# Targeted organic acid and bile acid panel in serum of young men living on the Chengdu plain (negative ion mode)

Serum came from young adult men who graduated from one medical college in Chengdu and still live on the plain. They were the lowland comparison group in a study of migrants to the Tibet plateau. Organic acids, sugars, bile acids and microbial phenolic metabolites were measured with a targeted triple-quadrupole panel in negative ion mode.

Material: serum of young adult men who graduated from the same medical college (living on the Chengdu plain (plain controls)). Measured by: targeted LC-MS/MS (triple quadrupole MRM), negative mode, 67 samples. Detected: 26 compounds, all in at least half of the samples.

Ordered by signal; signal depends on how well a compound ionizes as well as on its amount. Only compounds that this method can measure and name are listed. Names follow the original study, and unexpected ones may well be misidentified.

Lactic acid; 2-Hydroxy-2-phenylpropanoic acid or 3-Hydroxyphenylpropionic acid; Indoxyl sulfate; Oxalic acid; p-Hydroxyphenylpropionic acid; Glucose; Citric acid; Fructose; Lithocholic acid; Phenyllactic acid; Glycocholic acid; Glycochenodeoxycholic acid; Itaconic acid.
Azelaic acid; Docosahexaenoic acid; Malic acid; Malonic acid; Gluconic acid; Pyruvic acid; 2-Oxoglutaric acid; Sebacic acid; Deoxycholic acid; Succinic acid; Cholic acid; Taurochenodeoxycholic acid or Taurodeoxycholic acid; Oxaloacetic acid.

Lactate gives by far the strongest signal, and glycolytic and citric acid cycle intermediates make up much of the panel. Microbially derived compounds such as indoxyl sulfate and phenylpropionic acids rank high, together with glycine-conjugated bile acids. Glucose ionizes poorly by electrospray, so its rank understates its true concentration.